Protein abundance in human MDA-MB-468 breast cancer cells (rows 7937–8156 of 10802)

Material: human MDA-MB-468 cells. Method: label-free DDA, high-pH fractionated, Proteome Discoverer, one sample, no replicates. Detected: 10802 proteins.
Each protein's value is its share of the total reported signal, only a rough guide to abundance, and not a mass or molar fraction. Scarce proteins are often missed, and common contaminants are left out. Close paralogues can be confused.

GDP-D-glucose phosphorylase 1 (GDPGP1): 2.5 ppm; EMILIN-1 (EMILIN1): 2.5 ppm; Transmembrane protein 14C (TMEM14C): 2.5 ppm; Myelin protein zero-like protein 2 (MPZL2): 2.5 ppm; Rho GTPase-activating protein 7 (DLC1): 2.5 ppm; Protein HEXIM2 (HEXIM2): 2.5 ppm; RNA-binding motif, single-stranded-interacting protein 2 (RBMS2): 2.5 ppm; Asialoglycoprotein receptor 2 (ASGR2): 2.5 ppm; Coronin-2B (CORO2B): 2.5 ppm.
ADP-ribosylation factor-like protein 5B (ARL5B): 2.5 ppm; Transcriptional enhancer factor TEF-3 (TEAD4): 2.5 ppm; CDC42 small effector protein 2 (CDC42SE2): 2.5 ppm; Fos-related antigen 1 (FOSL1): 2.5 ppm; Ras-related C3 botulinum toxin substrate 3 (RAC3): 2.5 ppm; Transcription factor Ovo-like 2 (OVOL2): 2.5 ppm; Chromobox protein homolog 6 (CBX6): 2.5 ppm; Activin receptor type-1 (ACVR1): 2.5 ppm; Transmembrane prolyl 4-hydroxylase (P4HTM): 2.5 ppm.
Mitoferrin-2 (SLC25A28): 2.5 ppm; STE20-related kinase adapter protein alpha (STRADA): 2.5 ppm; R3H domain-containing protein 2 (R3HDM2): 2.5 ppm; Kazrin (KAZN): 2.5 ppm; Zinc finger protein 462 (ZNF462): 2.5 ppm; E3 ubiquitin-protein ligase RNF8 (RNF8): 2.5 ppm; Zinc finger protein 76 (ZNF76): 2.5 ppm; Receptor-type tyrosine-protein phosphatase gamma (PTPRG): 2.5 ppm; Tapasin-related protein (TAPBPL): 2.5 ppm.
Semaphorin-3C (SEMA3C): 2.5 ppm; Lysophosphatidic acid receptor 2 (LPAR2): 2.5 ppm; Multiple epidermal growth factor-like domains protein 9 (MEGF9): 2.5 ppm; 4-aminobutyrate aminotransferase, mitochondrial (ABAT): 2.5 ppm; PH domain leucine-rich repeat-containing protein phosphatase 2 (PHLPP2): 2.5 ppm; Ectonucleoside triphosphate diphosphohydrolase 2 (ENTPD2): 2.4 ppm; Zinc finger protein 317 (ZNF317): 2.4 ppm; Mitogen-activated protein kinase kinase kinase 21 (MAP3K21): 2.4 ppm; Fatty acid desaturase 3 (FADS3): 2.4 ppm.
Opioid growth factor receptor-like protein 1 (OGFRL1): 2.4 ppm; Insulin-like growth factor-binding protein 4 (IGFBP4): 2.4 ppm; Fractalkine (CX3CL1): 2.4 ppm; T-box transcription factor TBX2 (TBX2): 2.4 ppm; Serine/threonine-protein kinase 17A (STK17A): 2.4 ppm; Mitochondrial inner membrane protease subunit 1 (IMMP1L): 2.4 ppm; Tectonic-3 (TCTN3): 2.4 ppm; Rho family-interacting cell polarization regulator 2 (RIPOR2): 2.4 ppm; NAD-dependent protein deacetylase sirtuin-7 (SIRT7): 2.4 ppm.
Coiled-coil domain-containing protein 77 (CCDC77): 2.4 ppm; Serine/threonine-protein phosphatase 2A regulatory subunit B'' subunit gamma (PPP2R3C): 2.4 ppm; Centrobin (CNTROB): 2.4 ppm; 2-oxoglutarate and iron-dependent oxygenase domain-containing protein 2 (OGFOD2): 2.4 ppm; Nuclear envelope phosphatase-regulatory subunit 1 (CNEP1R1): 2.4 ppm; Nicotinate phosphoribosyltransferase (NAPRT): 2.4 ppm; Small G protein signaling modulator 2 (SGSM2): 2.4 ppm; Alpha/beta-tubulin-N-acetyltransferase 9 (NAT9): 2.4 ppm; NADH dehydrogenase [ubiquinone] 1 alpha subcomplex assembly factor 8 (NDUFAF8): 2.4 ppm.
SH3 and PX domain-containing protein 2A (SH3PXD2A): 2.4 ppm; CD320 antigen (CD320): 2.4 ppm; SOSS complex subunit B1 (NABP2): 2.4 ppm; Sodium-dependent noradrenaline transporter (SLC6A2): 2.4 ppm; Polyisoprenoid diphosphate/phosphate phosphohydrolase PLPP6 (PLPP6): 2.4 ppm; Ketohexokinase (KHK): 2.4 ppm; Dual specificity testis-specific protein kinase 2 (TESK2): 2.4 ppm; RILP-like protein 1 (RILPL1): 2.4 ppm; Cullin-associated NEDD8-dissociated protein 2 (CAND2): 2.4 ppm.
WASP homolog-associated protein with actin, membranes and microtubules (WHAMM): 2.4 ppm; LysM and putative peptidoglycan-binding domain-containing protein 3 (LYSMD3): 2.4 ppm; Slit homolog 2 protein (SLIT2): 2.4 ppm; Sodium-coupled neutral amino acid symporter 1 (SLC38A1): 2.4 ppm; Peptide chain release factor 1-like, mitochondrial (MTRF1L): 2.4 ppm; CCAAT/enhancer-binding protein delta (CEBPD): 2.4 ppm; Apoptosis regulatory protein Siva (SIVA1): 2.4 ppm; Zinc finger protein ZFPM1 (ZFPM1): 2.4 ppm; Serine/arginine-rich splicing factor 8 (SRSF8): 2.4 ppm.
Transducin-like enhancer protein 2 (TLE2): 2.4 ppm; Catechol O-methyltransferase domain-containing protein 1 (COMTD1): 2.4 ppm; Probable ATP-dependent RNA helicase DDX60-like (DDX60L): 2.4 ppm; Protein PTHB1 (BBS9): 2.4 ppm; Leucine-rich repeats and immunoglobulin-like domains protein 3 (LRIG3): 2.4 ppm; Protein FAM161A (FAM161A): 2.4 ppm; FSD1-like protein (FSD1L): 2.4 ppm; Serine/threonine-protein kinase WNK4 (WNK4): 2.4 ppm; Dedicator of cytokinesis protein 4 (DOCK4): 2.4 ppm.
MFS-type transporter SLC18B1 (SLC18B1): 2.4 ppm; RCC1 domain-containing protein 1 (RCCD1): 2.4 ppm; Transcription initiation factor TFIID subunit 3 (TAF3): 2.4 ppm; Macrophage immunometabolism regulator (MACIR): 2.4 ppm; Retinaldehyde-binding protein 1 (RLBP1): 2.4 ppm; BBSome complex member BBS1 (BBS1): 2.4 ppm; Acyl-CoA dehydrogenase family member 11 (ACAD11): 2.4 ppm; Coiled-coil domain-containing protein 120 (CCDC120): 2.4 ppm; Rho GTPase-activating protein 23 (ARHGAP23): 2.4 ppm.
Mirror-image polydactyly gene 1 protein (MIPOL1): 2.4 ppm; Zinc finger protein 354A (ZNF354A): 2.3 ppm; Atrophin-1 (ATN1): 2.3 ppm; Cathepsin F (CTSF): 2.3 ppm; Microtubule-associated serine/threonine-protein kinase 4 (MAST4): 2.3 ppm; Autism susceptibility gene 2 protein (AUTS2): 2.3 ppm; Wilms tumor protein (WT1): 2.3 ppm; Myopalladin (MYPN): 2.3 ppm; CD99 antigen-like protein 2 (CD99L2): 2.3 ppm.
Protein FAM168A (FAM168A): 2.3 ppm; Serine/threonine-protein kinase/endoribonuclease IRE1 (ERN1): 2.3 ppm; Methylenetetrahydrofolate reductase (NADPH) (MTHFR): 2.3 ppm; SAYSvFN domain-containing protein 1 (SAYSD1): 2.3 ppm; Palmitoyltransferase ZDHHC21 (ZDHHC21): 2.3 ppm; Mothers against decapentaplegic homolog 4 (SMAD4): 2.3 ppm; Calcium/calmodulin-dependent protein kinase kinase 1 (CAMKK1): 2.3 ppm; Insulin-like growth factor-binding protein 3 receptor (TMEM219): 2.3 ppm; Solute carrier family 25 member 33 (SLC25A33): 2.3 ppm.
Protocadherin beta-2 (PCDHB2): 2.3 ppm; Alpha-methylacyl-CoA racemase (AMACR): 2.3 ppm; Interferon-induced protein with tetratricopeptide repeats 2 (IFIT2): 2.3 ppm; Methionine aminopeptidase 1D, mitochondrial (METAP1D): 2.3 ppm; Zinc finger protein 616 (ZNF616): 2.3 ppm; Neurensin-2 (NRSN2): 2.3 ppm; Beta-1,3-galactosyl-O-glycosyl-glycoprotein beta-1,6-N-acetylglucosaminyltransferase 3 (GCNT3): 2.3 ppm; Serine/threonine-protein kinase STK11 (STK11): 2.3 ppm; Protein FAM118A (FAM118A): 2.3 ppm.
Peroxiredoxin-like 2C (PRXL2C): 2.3 ppm; Zinc finger protein 131 (ZNF131): 2.3 ppm; Junctional cadherin 5-associated protein (JCAD): 2.3 ppm; FGGY carbohydrate kinase domain-containing protein (FGGY): 2.3 ppm; Zinc finger E-box-binding homeobox 2 (ZEB2): 2.3 ppm; Protein shisa-4 (SHISA4): 2.3 ppm; Peroxisomal succinyl-coenzyme A thioesterase (ACOT4): 2.3 ppm; Period circadian protein homolog 3 (PER3): 2.3 ppm; Zinc finger protein 444 (ZNF444): 2.3 ppm.
MRG/MORF4L-binding protein (MRGBP): 2.3 ppm; Zinc finger protein 385A (ZNF385A): 2.3 ppm; Retinoid-binding protein 7 (RBP7): 2.3 ppm; Mitoguardin 2 (MIGA2): 2.3 ppm; TLC domain-containing protein 1 (TLCD1): 2.3 ppm; Polycomb protein SCMH1 (SCMH1): 2.3 ppm; Guanine nucleotide-binding protein subunit alpha-15 (GNA15): 2.3 ppm; Tumor necrosis factor receptor superfamily member 12A (TNFRSF12A): 2.3 ppm; Interleukin-1 beta (IL1B): 2.3 ppm.
Dual adapter for phosphotyrosine and 3-phosphotyrosine and 3-phosphoinositide (DAPP1): 2.3 ppm; Sphingosine 1-phosphate receptor 3 (S1PR3): 2.3 ppm; Transmembrane protein 183A (TMEM183A): 2.3 ppm; Protein lin-37 homolog (LIN37): 2.3 ppm; Protein FAM13A (FAM13A): 2.3 ppm; ATPase PAAT (PAAT): 2.3 ppm; Zinc finger protein 48 (ZNF48): 2.3 ppm; Cadherin EGF LAG seven-pass G-type receptor 1 (CELSR1): 2.3 ppm; Nectin-3 (NECTIN3): 2.2 ppm.
Histone acetyltransferase KAT6B (KAT6B): 2.2 ppm; Zinc finger protein 420 (ZNF420): 2.2 ppm; Suppressor of fused homolog (SUFU): 2.2 ppm; Ras-related protein Rab-8B (RAB8B): 2.2 ppm; Tafazzin (TAFAZZIN): 2.2 ppm; Probable methyltransferase-like protein 25 (METTL25): 2.2 ppm; Ankyrin repeat and BTB/POZ domain-containing protein 1 (ABTB1): 2.2 ppm; Histone-lysine N-methyltransferase SUV39H1 (SUV39H1): 2.2 ppm; Dehydrodolichyl diphosphate synthase complex subunit DHDDS (DHDDS): 2.2 ppm.
Beta-secretase 2 (BACE2): 2.2 ppm; Ral guanine nucleotide dissociation stimulator-like 3 (RGL3): 2.2 ppm; DDB1- and CUL4-associated factor 4 (DCAF4): 2.2 ppm; Zinc finger protein ZXDC (ZXDC): 2.2 ppm; GDP-fucose transporter 1 (SLC35C1): 2.2 ppm; Transmembrane protein 62 (TMEM62): 2.2 ppm; Cortactin-binding protein 2 (CTTNBP2): 2.2 ppm; Zinc finger protein 136 (ZNF136): 2.2 ppm; Synaptopodin (SYNPO): 2.2 ppm.
Spermatogenesis-associated protein 31E1 (SPATA31E1): 2.2 ppm; Protein LTO1 homolog (LTO1): 2.2 ppm; Protein AF-17 (MLLT6): 2.2 ppm; Transmembrane protein 186 (TMEM186): 2.2 ppm; Mitogen-activated protein kinase 11 (MAPK11): 2.2 ppm; Tyrosine-protein phosphatase non-receptor type 18 (PTPN18): 2.2 ppm; ADP-ribosylation factor-like protein 6 (ARL6): 2.2 ppm; Zinc finger protein 121 (ZNF121): 2.2 ppm; Protein fem-1 homolog C (FEM1C): 2.2 ppm.
Zinc finger protein 649 (ZNF649): 2.2 ppm; N-lysine methyltransferase KMT5A (KMT5A): 2.2 ppm; GDP-fucose protein O-fucosyltransferase 3 (FUT10): 2.2 ppm; ELL-associated factor 1 (EAF1): 2.2 ppm; Nuclear receptor-binding protein 2 (NRBP2): 2.2 ppm; V-type immunoglobulin domain-containing suppressor of T-cell activation (VSIR): 2.2 ppm; Fanconi anemia group E protein (FANCE): 2.2 ppm; Thioredoxin-related transmembrane protein 4 (TMX4): 2.2 ppm; SPRY domain-containing protein 3 (SPRYD3): 2.2 ppm.
UPF0235 protein C15orf40 (C15orf40): 2.2 ppm; Trans-acting T-cell-specific transcription factor GATA-3 (GATA3): 2.2 ppm; PDZ and LIM domain protein 4 (PDLIM4): 2.2 ppm; Epsin-3 (EPN3): 2.2 ppm; Pleckstrin homology domain-containing family M member 1 (PLEKHM1): 2.2 ppm; Zinc finger and BTB domain-containing protein 43 (ZBTB43): 2.2 ppm; Beta-1,4-glucuronyltransferase 1 (B4GAT1): 2.2 ppm; Outer dynein arm-docking complex subunit 2 (ODAD2): 2.2 ppm; Zinc finger protein 345 (ZNF345): 2.2 ppm.
Zinc finger protein 82 homolog (ZFP82): 2.2 ppm; Xylosyltransferase 2 (XYLT2): 2.2 ppm; von Hippel-Lindau disease tumor suppressor (VHL): 2.2 ppm; 3'-5' RNA nuclease TATDN2 (TATDN2): 2.2 ppm; Cholinephosphotransferase 1 (CHPT1): 2.2 ppm; Krueppel-like factor 13 (KLF13): 2.2 ppm; Homeobox protein Hox-C8 (HOXC8): 2.2 ppm; Protein jagged-1 (JAG1): 2.2 ppm; E3 ubiquitin-protein ligase RNF144B (RNF144B): 2.2 ppm.
Zinc finger protein 639 (ZNF639): 2.2 ppm; Zinc finger protein 773 (ZNF773): 2.2 ppm; Cyclin-dependent kinase 14 (CDK14): 2.2 ppm; Protein N-lysine methyltransferase METTL21D (VCPKMT): 2.2 ppm; E3 ubiquitin-protein ligase NRDP1 (RNF41): 2.2 ppm; Sterile alpha motif domain-containing protein 12 (SAMD12): 2.1 ppm; Ras-related protein Rab-38 (RAB38): 2.1 ppm; N-glycosylase/DNA lyase (OGG1): 2.1 ppm; Helicase POLQ-like (HELQ): 2.1 ppm.
Semaphorin-3B (SEMA3B): 2.1 ppm; Rho GTPase-activating protein 6 (ARHGAP6): 2.1 ppm; Coiled-coil domain-containing protein 71 (CCDC71): 2.1 ppm; L-dopachrome tautomerase (DCT): 2.1 ppm; Zinc finger protein 485 (ZNF485): 2.1 ppm; Band 4.1-like protein 4A (EPB41L4A): 2.1 ppm; AP-5 complex subunit mu-1 (AP5M1): 2.1 ppm; E3 ubiquitin-protein ligase RNF6 (RNF6): 2.1 ppm; REST corepressor 2 (RCOR2): 2.1 ppm.
DNA topoisomerase I, mitochondrial (TOP1MT): 2.1 ppm; Coiled-coil domain-containing protein 18 (CCDC18): 2.1 ppm; Bone morphogenetic protein receptor type-1A (BMPR1A): 2.1 ppm; Zinc fingers and homeoboxes protein 1 (ZHX1): 2.1 ppm.